ZDHHC3 Palmitoyltransferase ZDHHC3, Homo sapiens

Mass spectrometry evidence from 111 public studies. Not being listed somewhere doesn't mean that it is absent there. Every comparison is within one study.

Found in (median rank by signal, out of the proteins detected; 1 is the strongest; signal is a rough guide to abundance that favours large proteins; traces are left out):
• AML cells; no. 2500 of 6600 (1 study)
• OCI-AML3 cells; no. 2000 of 4300 (1 study)
• blood; no. 1800 of 3400 (1 study)
• sperm; no. 2300 of 5000 (4 studies, 1500 to 2900)
• OV231 cells; no. 3200 of 7200 (1 study)
• pancreatic cancer cells; no. 3200 of 6300 (1 study)
• SW1463 cells; no. 3800 of 8600 (1 study)
• intestinal organoid monolayers (Homo sapiens with microbial community); no. 3300 of 6300 (1 study)
• valve interstitial cells; no. 3600 of 7600 (1 study)
• PC-3 cells; no. 3800 of 7900 (2 studies, 3400 to 4200)
• patient-derived tumoroids; no. 3500 of 6600 (1 study)
• prostate cancer organoids; no. 3700 of 7100 (1 study)
• 2-cell embryo; no. 3400 of 6100 (1 study)
• A673 cells; no. 3500 of 6300 (1 study)
• THP-1 macrophages; no. 3200 of 5200 (2 studies, 2800 to 3700)
• U937 cells; no. 3600 of 6400 (3 studies, 2900 to 5100)
• organotypic epidermis; no. 3700 of 6700 (1 study)
• LS1034 cells; no. 4000 of 7900 (1 study)
• HT-29 cells; no. 4400 of 9100 (3 studies, 1600 to 6000)
• iPSC-derived macrophages; no. 4400 of 9100 (1 study)
• MDA-MB-468 cells; no. 4800 of 11000 (1 study)
• Ewing sarcoma cells; no. 4000 of 7300 (1 study)
• Huh7 cells (Homo sapiens with MERS coronavirus); no. 3900 of 6900 (1 study)
• GP2d cells; no. 3900 of 6700 (1 study)
• K562 cells; no. 4100 of 7300 (4 studies, 3500 to 4700)
• PEO1 cells; no. 3800 of 6300 (1 study)
• THP-1 cells; no. 3800 of 6100 (2 studies, 3800 to 3900)
• peripheral blood mononuclear cells; no. 3800 of 6100 (2 studies, 3500 to 4200)
• jejunal enteroids; no. 4000 of 6700 (1 study)
• skin organoid epidermis; no. 4200 of 7100 (1 study)
• umbilical vein endothelial cells; no. 4000 of 6500 (1 study)
• dermal fibroblasts; no. 4000 of 6100 (2 studies, 3900 to 4100)
• HCT116 cells; no. 4700 of 8400 (2 studies, 3400 to 6000)
• HAP1 cells; no. 4300 of 7100 (3 studies, 4000 to 6600)
• MV4-11 cells; no. 4400 of 7400 (3 studies, 4000 to 5000)
• granulosa cells; no. 3900 of 5700 (1 study)
• U2OS cells; no. 5000 of 9300 (2 studies, 4900 to 5100)
• fibroblasts; no. 4600 of 7600 (1 study)
• proximal tubular epithelial cells; no. 4200 of 6400 (1 study)
• transplanted colon organoids; no. 4300 of 6700 (1 study)
• NCI-H292 cells; no. 4100 of 6000 (1 study)
• Huh7 cells (Homo sapiens with SARS coronavirus); no. 4300 of 6500 (1 study)
• Huh7 cells; no. 4800 of 8200 (5 studies, 3500 to 6900)
• OVCAR-3 cells; no. 5000 of 8700 (2 studies, 3000 to 6900)
• iPSC-derived cardiomyocytes; no. 5600 of 11000 (1 study)
• U1 cells (Homo sapiens with Human immunodeficiency virus 1); no. 4400 of 6400 (1 study)
• endothelial colony forming cells; no. 5000 of 8300 (1 study)
• iPSC-derived endothelial cells; no. 4500 of 6700 (1 study)
• HUVEC; no. 4700 of 7300 (2 studies, 4100 to 5300)
• OV81.2 cells; no. 4700 of 7200 (1 study)
• iPSC-derived neurons; no. 4800 of 7500 (2 studies, 4600 to 5000)
• iPSC-derived dopaminergic neurons; no. 5200 of 8800 (1 study)
• LNCaP cells; no. 5300 of 8800 (1 study)
• MCF7 cells; no. 5300 of 8900 (1 study)
• colon organoids; no. 5000 of 7400 (1 study)
• DLD-1 cells; no. 5600 of 9300 (2 studies, 5300 to 5900)
• induced neurons; no. 5500 of 8700 (2 studies, 4100 to 6800)
• HepG2 cells; no. 5500 of 8900 (2 studies, 5400 to 5600)
• MIA PaCa-2 cells; no. 5400 of 8600 (1 study)
• aortic endothelial cells; no. 5400 of 8600 (1 study)
• kidney endothelial cells; no. 5400 of 8500 (1 study)
• induced pluripotent stem cells; no. 5100 of 7600 (2 studies, 5100 to 5200)
• gastric cancer cell lines; no. 5100 of 7500 (1 study)
• embryonic stem cells; no. 5600 of 9000 (1 study)
• liver endothelial cells; no. 5500 of 8400 (1 study)
• blood outgrowth endothelial cells; no. 5400 of 8300 (1 study)
• OCI-Ly1 cells; no. 5300 of 7900 (1 study)
• MDA-MB-231 cells; no. 5800 of 9400 (3 studies, 4600 to 6600)
• PSN1 cells; no. 5700 of 8900 (1 study)
• cardiac endothelial cells; no. 5600 of 8400 (1 study)
• CD4+ T cells; no. 5300 of 7700 (1 study)
• lymphoma cell lines; no. 5800 of 9100 (1 study)
• lung endothelial cells; no. 5700 of 8500 (1 study)
• brain endothelial cells; no. 5700 of 8500 (1 study)
• colorectal tumor; no. 6300 of 10000 (1 study)
• IMR-90 cells; no. 5800 of 8500 (1 study)
• LS180 cells; no. 6700 of 11000 (1 study)
• foreskin fibroblasts; no. 6100 of 9000 (1 study)
• prostate cancer cells; no. 6400 of 9600 (1 study)
• embryoid bodies; no. 6600 of 9500 (1 study)
• 1321N1 cells; no. 7100 of 11000 (1 study)

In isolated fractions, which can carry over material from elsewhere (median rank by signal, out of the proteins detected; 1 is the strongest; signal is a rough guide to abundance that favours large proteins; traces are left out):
• neuroblastoma xenograft, plasma membrane; no. 1200 of 4500 (1 study)
• A549 cells, early endosomes (Homo sapiens with Influenza A virus); no. 2000 of 7400 (1 study)

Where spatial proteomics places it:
• Golgi apparatus, including endosome and lysosome; MCF7 cells, NCI-H322 cells
• golgi apparatus; HEK293 cells
• Golgi apparatus; iNeurons

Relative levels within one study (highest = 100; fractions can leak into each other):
• HCC1937 cells 100, HCC70 cells 80, HCC1954 cells 73, BT-549 cells 73, down to LCC2 cells 53
• HCC1419 cells 100, HCC1143 cells 57, BT-20 cells 53, T47D cells 50, down to CAL-51 cells 24
• SUM185PE cells 100, MDA-MB-231 cells 48, MDA-MB-468 cells 46, BT-549 cells 45, down to HCC2157 cells 35
• COG-LL-355h cells 100, MOLT-13 cells 53, COG-LL-332h cells 47, P12-ICHIKAWA cells 47, down to HPB-ALL cells 22
• NOMO-1 cells 100, K562 cells 32, MOLM-16 cells 19

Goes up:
• ITM2B knockdown vs control, in migrasomes purified from human 786-O renal carcinoma cells: 1.7× (n=3)
• osteogenic induction for 14 days vs growth medium (day 0), mock control cells, in human ASC/TERT1 adipose-derived mesenchymal stem cells carrying an empty vector: quantified only in mock day 14 (n=3)
• osteogenic induction for 14 days vs growth medium (day 0), control shRNA cells, in human ASC/TERT1 adipose-derived mesenchymal stem cells carrying a control shRNA vector: 2.5× (n=3)
• differentiated cells vs stem cells, in differentiated epithelial cells of human colon organoids grown in vitro vs stem cells of human colon organoids grown in vitro: 1.7× (n=3)
• goblet cells vs stem cells, in goblet cells of human colon organoids grown in vitro vs stem cells of human colon organoids grown in vitro: 1.6× (n=3)
• Torin plus ATR inhibitor vs Torin alone, in cultured human cells (FamB set): 1.6× (n=4)
• 14 days of differentiation (PBS) vs undifferentiated, in human neural stem cells differentiated in culture for 14 days vs human neural stem cells in culture: 1.6× (n=3)
• Torin2 (24 h) vs DMSO, in human HMC3 microglial cells: 2.5× (n=3)
• Inflachromene (5 days) vs untreated, in proliferative early-passage human IMR90 lung fibroblasts: 1.7× (n=3)
• replicative senescent vs proliferative cells, in human IMR90 lung fibroblasts: 1.7× (n=4)
• day 1 vs day 0 of neuronal differentiation, in H9 human embryonic stem cells differentiating into induced neurons by NGN2 induction: 2.4× (n=2)
• day 2 vs day 0 of neuronal differentiation, in H9 human embryonic stem cells differentiating into induced neurons by NGN2 induction: 2.6× (n=2)
• day 4 vs day 0 of neuronal differentiation, in H9 human embryonic stem cells differentiating into induced neurons by NGN2 induction: 2.6× (n=2)
• day 6 vs day 0 of neuronal differentiation, in H9 human embryonic stem cells differentiating into induced neurons by NGN2 induction: 2.7× (n=2); this study has 2 more such comparisons
• day 7 of neuronal induction vs undifferentiated iPSCs, in human iPSC-derived cells carrying doxycycline-inducible NGN2, cultured feeder-free: 3.2× (n=3)
• day 14 of neuronal induction vs undifferentiated iPSCs, in human iPSC-derived cells carrying doxycycline-inducible NGN2, cultured feeder-free: 4× (n=3)
• day 17 of differentiation vs day 0, in human induced pluripotent stem cells differentiated into keratinocytes in culture: 1.8× (n=5)
• day 7 of neuronal differentiation vs undifferentiated iPSCs, in human KOLF2.1J iPSCs differentiated into neurons in culture: 2× (n=5)
• day 10 of neuronal differentiation vs undifferentiated iPSCs, in human KOLF2.1J iPSCs differentiated into neurons in culture: 1.6× (n=5)
• day 14 of neuronal differentiation vs undifferentiated iPSCs, in human KOLF2.1J iPSCs differentiated into neurons in culture: 1.7× (n=5)
• day 7 of differentiation vs day 0 iPSCs, in human Ff-I01 iPSCs differentiated into hepatocyte-like cells in 2D culture: 1.8× (n=3)
• day 9 of differentiation vs day 0 iPSCs, in human Ff-I01 iPSCs differentiated into hepatocyte-like cells in 2D culture: 1.7× (n=3)
• day 11 of differentiation vs day 0 iPSCs, in human Ff-I01 iPSCs differentiated into hepatocyte-like cells in 2D culture: 1.8× (n=3)
• day 13 of differentiation vs day 0 iPSCs, in human Ff-I01 iPSCs differentiated into hepatocyte-like cells in 2D culture: 1.9× (n=3); this study has 2 more such comparisons
• compound T (48 h) vs DMSO, in human LNCaP cells: 1.5× (n=3)
• tamoxifen-resistant (TAMR) vs parental, both serum-starved and unstimulated, in human MCF7 breast cancer cells: 1.6× (n=3)
• PC3 prostate cancer cells vs benign RWPE-1 cells, both in MEM, in human PC3 prostate cancer cells vs human RWPE-1 benign prostate epithelial cells: 2.1× (n=3)
• differentiation for 10 days vs undifferentiated, wild type, in human SH-SY5Y neuroblastoma cells: 1.5× (n=3)
• prostratin vs untreated, in human U937 promonocytic cells: 1.5× (n=3)
• reconditioning with whole blood vs decellularized, in tissue-engineered human veins: 1.5× (n=15)

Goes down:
• TSPAN2 overexpression vs CD63 overexpression, in extracellular vesicles from human HEK-293T cells: quantified only in CD63 (n=3)
• 25 µM mitragynine (24 h) vs DMSO vehicle, in human HT-29 colorectal adenocarcinoma cells: 1.6× (n=5)
• large cell neuroendocrine carcinoma vs adenocarcinoma, in early-stage non-small cell lung cancer tumours: 1.4× (n=10)
• JWJ-01-306 (5 days) vs DMSO, in human pancreatic ductal adenocarcinoma cells: 1.5× (n=3)
• PMA-differentiated M0 macrophages vs undifferentiated THP-1 monocytes, in PMA-differentiated human THP-1 macrophages vs human THP-1 cells: 1.6× (n=3)
• temozolomide for 6 days vs untreated, in human U251 glioblastoma cells under continuous temozolomide treatment: 1.8× (n=5)

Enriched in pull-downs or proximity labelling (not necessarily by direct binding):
• TurboID-TMEM192 vs cytosolic TurboID-NES, both after starvation and replenishment, in streptavidin pull-downs of biotinylated proteins from human Flp-In T-REx 293 cells expressing TurboID fusions: quantified only in TMEM192 replenished (n=3)
• FAM134B BiCAP pull-down vs control vector pull-down, both with Torin 1, in anti-GFP BiCAP pull-downs from human HEK293T cells co-expressing V1 and V2 constructs: quantified only in FAM134B Torin (n=3)
• with hydroxylamine vs without hydroxylamine, in acyl-biotin exchange pull-downs from human HEK293T cells: quantified only in with hydroxylamine (n=2)
• TurboID-TMEM120A vs TurboID-NES, in streptavidin pull-downs from ER membrane fractions of human HEK293T cells treated with oleic acid: 13× (n=3)

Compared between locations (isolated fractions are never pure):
• late vs early endosomes, infected without amphotericin B, in Homo sapiens A549 cells: 7.4× lower (n=3)
• membrane/organelle fraction vs cytosol, resting cells, in Homo sapiens CD4+ T cells: 3.6× higher (n=3)